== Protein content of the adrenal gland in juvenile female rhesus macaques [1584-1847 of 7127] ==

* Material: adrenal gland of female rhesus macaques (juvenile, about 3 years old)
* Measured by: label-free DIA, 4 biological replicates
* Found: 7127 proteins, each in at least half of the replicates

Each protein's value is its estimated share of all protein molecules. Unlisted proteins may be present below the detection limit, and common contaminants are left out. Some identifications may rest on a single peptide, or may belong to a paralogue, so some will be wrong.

* ZADH2 15-oxoprostaglandin 13-reductase	49 ppm
* PLBD2 Phospholipase B-like	49 ppm
* ACAD11 Acyl-CoA dehydrogenase family member 11	49 ppm
* A0A1I7Q478	49 ppm
* SNX5 Sorting nexin	49 ppm
* EGK_06363 Cytoplasmic activation-and proliferation-associated protein 1	49 ppm
* NARS2 Asparaginyl-tRNA synthetase	49 ppm
* OSBP Oxysterol-binding protein	49 ppm
* DBT Dihydrolipoamide acetyltransferase component of pyruvate dehydrogenase complex	48 ppm
* LOC718594 Caspase recruitment domain-containing protein 8	48 ppm
* TARSL2 threonine--tRNA ligase	48 ppm
* EGK_19091 Carbonic anhydrase	48 ppm
* F6SI36	48 ppm
* PSMD7 26S proteasome non-ATPase regulatory subunit 7	48 ppm
* EGK_14023 Nicotinamide phosphoribosyltransferase	48 ppm
* COMT Catechol O-methyltransferase	48 ppm
* EGK_18575 Eukaryotic translation initiation factor 5	48 ppm
* PMPCB Mitochondrial-processing peptidase subunit beta	48 ppm
* A0A1D5QIR6	48 ppm
* ALDH1L2 10-formyltetrahydrofolate dehydrogenase	48 ppm
* PITRM1 Presequence protease, mitochondrial	48 ppm
* F6TU25	48 ppm
* F7EFW1 Ectonucleoside triphosphate diphosphohydrolase 1	48 ppm
* F6RIU8	48 ppm
* ACSS2 Acetyl-coenzyme A synthetase, cytoplasmic	48 ppm
* A0A1D5Q0D8	48 ppm
* A0A1D5Q649	48 ppm
* EGK_18954 Transcription elongation factor	48 ppm
* A0A1D5R2G8	48 ppm
* ETHE1 Persulfide dioxygenase ETHE1, mitochondrial	48 ppm
* CTBP1 C-terminal-binding protein 1	48 ppm
* TPM4 Tropomyosin 4	48 ppm
* CLYBL Citramalyl-CoA lyase, mitochondrial	48 ppm
* F1D882 Anti-quaternary epitope monoclonal antibody heavy chain	48 ppm
* RMDN1 Regulator of microtubule dynamics protein 1	48 ppm
* RAB4A Ras-related protein Rab-4	48 ppm
* A0A1D5QD87	48 ppm
* COL18A1 Collagen alpha-1(XVIII) chain isoform 2	48 ppm
* UBQLN1 Ubiquilin 1	48 ppm
* UFM1 Ubiquitin-fold modifier 1	48 ppm
* RAB10 small monomeric GTPase	48 ppm
* TRNT1 CCA tRNA nucleotidyltransferase 1, mitochondrial	48 ppm
* H1-5 H1.5 linker histone, cluster member	48 ppm
* PPP3CA Serine/threonine-protein phosphatase	48 ppm
* CCDC22 Coiled-coil domain-containing protein 22	48 ppm
* CZIB CXXC motif containing zinc binding protein	48 ppm
* F7HF51	47 ppm
* SF3A1 Splicing factor 3A subunit 1	47 ppm
* PNPO Pyridoxine-5'-phosphate oxidase	47 ppm
* THEM4 Acyl-coenzyme A thioesterase THEM4	47 ppm
* NAPG Gamma-soluble NSF attachment protein	47 ppm
* EDF1 Endothelial differentiation-related factor 1	47 ppm
* ITIH4 Inter-alpha-trypsin inhibitor heavy chain 4	47 ppm
* STUB1 E3 ubiquitin-protein ligase CHIP	47 ppm
* DPEP1 Dipeptidase	47 ppm
* LOC711104 RNA-binding protein Luc7-like	47 ppm
* CHMP1B Charged multivesicular body protein 1b	47 ppm
* A0A0H4LVA9 Immunglobulin light chain variable region	47 ppm
* MRPS28 Mitochondrial ribosomal protein S28	47 ppm
* A0A1D5QQ74	47 ppm
* F6Z6Q9	47 ppm
* A0A1D5R074	47 ppm
* NDUFB3 NADH dehydrogenase [ubiquinone] 1 beta subcomplex subunit 3	47 ppm
* F7GYA0	47 ppm
* FMR1 Fragile X messenger ribonucleoprotein 1	47 ppm
* IMPA1 Inositol-1-monophosphatase	47 ppm
* EGK_04171 Arf-GAP domain-containing protein	46 ppm
* TMCO1 Calcium load-activated calcium channel	46 ppm
* HPCAL1 Hippocalcin-like protein 1	46 ppm
* A0A1D5RC58	46 ppm
* H9FVN2	46 ppm
* A0A1D5Q622	46 ppm
* SNX9 Sorting nexin	46 ppm
* DNAJC10 DnaJ homolog subfamily C member 10	46 ppm
* GON7 GON7 subunit of KEOPS complex	46 ppm
* A0A1D5QTK4	46 ppm
* TOMM5 Mitochondrial import receptor subunit TOM5 homolog isoform 1	46 ppm
* MPDU1 Mannose-P-dolichol utilization defect 1 protein	46 ppm
* SLC25A40 Mitochondrial glutathione transporter SLC25A40	46 ppm
* ABHD16A Phosphatidylserine lipase ABHD16A	46 ppm
* EHD4 EH domain containing 4	46 ppm
* CALB2 Calretinin	46 ppm
* GYG1 glycogenin glucosyltransferase	46 ppm
* EGK_20889 Malignant T cell-amplified sequence 1	46 ppm
* DPP7 Dipeptidyl peptidase 2	46 ppm
* DNAJB1 DnaJ heat shock protein family (Hsp40) member B1	46 ppm
* NDUFB5 NADH dehydrogenase [ubiquinone] 1 beta subcomplex subunit 5, mitochondrial	46 ppm
* AMFR E3 ubiquitin-protein ligase AMFR	46 ppm
* GNAO1 Guanine nucleotide-binding protein G(o) subunit alpha	46 ppm
* F7ALX8	46 ppm
* EGK_03077 E3 ubiquitin-protein ligase RBX1	46 ppm
* ARF6 ADP-ribosylation factor 6	46 ppm
* F6RW81	45 ppm
* EGK_15252 A kinase-anchoring proteins AKAP-5 and AKAP-12 calmodulin (CaM)-binding domain-containing protein	45 ppm
* A0A1D5Q2M3	45 ppm
* G7N5V3	45 ppm
* G7MJ16	45 ppm
* H9H302 Immunoglobulin lambda variable 3-9	45 ppm
* EGK_04557 Endoplasmic reticulum junction formation protein lunapark	45 ppm
* EIF5B Eukaryotic translation initiation factor 5B	45 ppm
* PAK2 non-specific serine/threonine protein kinase	45 ppm
* IMPDH2 Inosine-5'-monophosphate dehydrogenase	45 ppm
* YARS1 Tyrosine--tRNA ligase	45 ppm
* DUSP23 Dual specificity protein phosphatase 23	45 ppm
* EGK_18389 Acylphosphatase	45 ppm
* LAMTOR5 Ragulator complex protein LAMTOR5	45 ppm
* ARHGDIA Rho GDP-dissociation inhibitor 1	45 ppm
* F6T360	45 ppm
* DAK Triokinase/FMN cyclase	45 ppm
* KCTD12 BTB/POZ domain-containing protein KCTD12	45 ppm
* C1QTNF1 Complement C1q tumor necrosis factor-related protein 1 isoform 1	45 ppm
* A0A1D5QZJ3	45 ppm
* ACTR3B Actin related protein 3B	45 ppm
* STARD10 StAR related lipid transfer domain containing 10	44 ppm
* GART Trifunctional purine biosynthetic protein adenosine-3	44 ppm
* SNX6 Sorting nexin	44 ppm
* CAVIN1 Caveolae associated protein 1	44 ppm
* F6S2N2	44 ppm
* TINF2 Ubiquitin-like protein NEDD8	44 ppm
* H9YVE1	44 ppm
* A0A1D5Q2L9	44 ppm
* FAM162A Protein FAM162A	44 ppm
* CPT2 Carnitine O-palmitoyltransferase 2, mitochondrial	44 ppm
* H6PD Hexose-6-phosphate dehydrogenase/glucose 1-dehydrogenase	44 ppm
* F6RZL6	44 ppm
* EGK_12173 Dynein light intermediate chain	44 ppm
* HMGB3 High mobility group protein B3	44 ppm
* A0A1D5RBQ9	44 ppm
* EGK_00589 Ras-related GTP-binding protein	44 ppm
* SORBS3 Vinexin	44 ppm
* A0A1D5QTH9 60 kDa heat shock protein, mitochondrial	44 ppm
* MPZ Myelin protein P0	44 ppm
* MAPRE3 Microtubule-associated protein RP/EB family member 3	44 ppm
* AP3B1 AP-3 complex subunit beta	44 ppm
* TIMM9 Mitochondrial import inner membrane translocase subunit	44 ppm
* A0A1D5QA53	44 ppm
* A0A1D5QVT3	44 ppm
* UGDH UDP-glucose 6-dehydrogenase	44 ppm
* EGK_04526 PDZ GRASP-type domain-containing protein	43 ppm
* PRKAR1A cAMP-dependent protein kinase type I-alpha regulatory subunit	43 ppm
* PFDN1 Prefoldin subunit 1	43 ppm
* GRSF1 G-rich sequence factor 1	43 ppm
* SNRPA1 Small nuclear ribonucleoprotein polypeptide A'	43 ppm
* F7HUG4	43 ppm
* HUWE1 E3 ubiquitin-protein ligase HUWE1	43 ppm
* MRPS27 Small ribosomal subunit protein mS27	43 ppm
* EGK_12403 Spt5 C-terminal domain-containing protein	43 ppm
* F6UFR3	43 ppm
* GLRX3 Glutaredoxin-3	43 ppm
* CLPP ATP-dependent Clp protease proteolytic subunit	43 ppm
* H9G187	43 ppm
* CPSF7 Cleavage and polyadenylation specificity factor subunit 7	43 ppm
* EGK_09938 Endophilin-A2	43 ppm
* PRPSAP2 Phosphoribosyl pyrophosphate synthase-associated protein 2	43 ppm
* PAICS Bifunctional phosphoribosylaminoimidazole carboxylase/phosphoribosylaminoimidazole succinocarboxamide synthetase	43 ppm
* EHHADH Peroxisomal bifunctional enzyme	43 ppm
* EGK_05886 7-dehydrocholesterol reductase	43 ppm
* COPS7A COP9 signalosome complex subunit 7a	43 ppm
* A0A1D5QKM8	43 ppm
* F6W1Y8	43 ppm
* SEC23B Protein transport protein SEC23	43 ppm
* FECH Ferrochelatase	43 ppm
* OVGP1 Methylosome protein WDR77	43 ppm
* TIAL1 Nucleolysin TIAR	43 ppm
* UBE2Z Ubiquitin-conjugating enzyme E2 Z	42 ppm
* SUPT16H FACT complex subunit	42 ppm
* EGK_08731 Signal transducer and activator of transcription	42 ppm
* AP3M1 AP-3 complex subunit mu-1	42 ppm
* PON2 Paraoxonase	42 ppm
* COPS8 COP9 signalosome complex subunit 8	42 ppm
* A0A1D5REF1	42 ppm
* SRPRB Signal recognition particle receptor subunit beta	42 ppm
* COX19 Cytochrome c oxidase assembly protein COX19	42 ppm
* PABPC4L Poly(A) binding protein cytoplasmic 4 like	42 ppm
* EGK_17166 Clathrin light chain	42 ppm
* PDE5A Phosphodiesterase	42 ppm
* RNPEP Aminopeptidase B	42 ppm
* A0A1D5Q507	42 ppm
* A0A1D5QC65	42 ppm
* PPCS Phosphopantothenate--cysteine ligase	42 ppm
* STX7 Syntaxin-7	42 ppm
* A0A1D5QQ90	42 ppm
* CFH Complement factor H	42 ppm
* A0A1D5RKP9	42 ppm
* COPS6 COP9 signalosome complex subunit 6	42 ppm
* EGK_03782 Sulfite oxidase, mitochondrial	42 ppm
* CHP1 Calcineurin like EF-hand protein 1	42 ppm
* EGK_14738 Complement factor B	42 ppm
* CTSZ Cathepsin Z	42 ppm
* F7BZB2	42 ppm
* ACSL3 long-chain-fatty-acid--CoA ligase	42 ppm
* VSNL1 Visinin-like protein 1	42 ppm
* A0A1D5QNW7	42 ppm
* PML Protein PML	42 ppm
* NEU1 Sialidase-1	42 ppm
* GSS Glutathione synthetase	42 ppm
* AIP peptidylprolyl isomerase	41 ppm
* CRYZ Quinone oxidoreductase	41 ppm
* CLIC4 Chloride intracellular channel protein	41 ppm
* THEM6 Protein THEM6	41 ppm
* RTN4IP1 NAD(P)H oxidoreductase RTN4IP1, mitochondrial	41 ppm
* A0A1D5R6X7	41 ppm
* ITGA3 Integrin subunit alpha 3	41 ppm
* THTPA Thiamine-triphosphatase	41 ppm
* A0A1D5RCT4	41 ppm
* SBDS Ribosome maturation protein SBDS	41 ppm
* F6WLV7	41 ppm
* SAA4 Serum amyloid A protein	41 ppm
* EGK_15144 Small integral membrane protein 8	41 ppm
* A0A1D5QU61	41 ppm
* PMM2 Phosphomannomutase	41 ppm
* CNN1 Calponin	41 ppm
* RALA small monomeric GTPase	41 ppm
* SPCS2 Signal peptidase complex subunit 2	41 ppm
* EGK_07308 Protein SET	41 ppm
* EGK_05707 Ig-like domain-containing protein	41 ppm
* GFUS GDP-L-fucose synthase	41 ppm
* EMC1 ER membrane protein complex subunit 1	41 ppm
* DBNL Drebrin-like protein	41 ppm
* FHL2 Four and a half LIM domains 2	41 ppm
* C1orf69 Putative transferase CAF17, mitochondrial	41 ppm
* A0A1D5QUF4	41 ppm
* PFN2 Profilin	40 ppm
* ELOC Elongin-C	40 ppm
* CHPT1 Cholinephosphotransferase 1	40 ppm
* LOC106996453 Aldo-keto reductase family 1 member B10	40 ppm
* ARL8B ADP-ribosylation factor-like protein 8B	40 ppm
* BZW1 Basic leucine zipper and W2 domains 1	40 ppm
* OPLAH 5-oxoprolinase	40 ppm
* AP1M1 AP-1 complex subunit mu-1	40 ppm
* MACROH2A2 Core histone macro-H2A	40 ppm
* ACOT13 Acyl-coenzyme A thioesterase 13	40 ppm
* A0A1D5R5X7	40 ppm
* NMRAL1 NmrA-like family domain-containing protein 1	40 ppm
* TARDBP TAR DNA-binding protein 43	40 ppm
* SGTA Small glutamine-rich tetratricopeptide repeat-containing protein alpha	40 ppm
* HEXA Beta-hexosaminidase	40 ppm
* PARP3 Poly [ADP-ribose] polymerase	40 ppm
* PSMB9 Proteasome subunit beta	40 ppm
* EGK_18009 Protein arginine N-methyltransferase 5	40 ppm
* LSM12 LSM12 homolog	40 ppm
* ACIN1 Apoptotic chromatin condensation inducer in the nucleus	40 ppm
* A0A1D5RAM7	40 ppm
* MOGS Mannosyl-oligosaccharide glucosidase	40 ppm
* F6PU89	40 ppm
* CD44 CD44 antigen	40 ppm
* TXN2 Thioredoxin, mitochondrial	40 ppm
* A0A1D5QDB6	40 ppm
* HSDL1 Inactive hydroxysteroid dehydrogenase-like protein 1	40 ppm
* C4BPA C4b-binding protein alpha chain	40 ppm
* TRIM25 E3 ubiquitin/ISG15 ligase TRIM25	40 ppm
* MECR Enoyl-[acyl-carrier-protein] reductase, mitochondrial	40 ppm
* A0A1D5RIA2	40 ppm
* VPS26A VPS26, retromer complex component A	40 ppm
* EGK_12965 AP-1 complex subunit gamma	39 ppm
* NUP93 Nuclear pore complex protein Nup93	39 ppm
* PAM Peptidyl-glycine alpha-amidating monooxygenase isoform a preproprotein	39 ppm
* A0A1D5R289	39 ppm
* TMOD1 Tropomodulin-1	39 ppm
* A0A1D5Q193	39 ppm
* LTN1 E3 ubiquitin-protein ligase listerin	39 ppm
* FLOT1 Flotillin	39 ppm
* GNAI3 G protein subunit alpha i3	39 ppm
* ALDH18A1 Delta-1-pyrroline-5-carboxylate synthase	39 ppm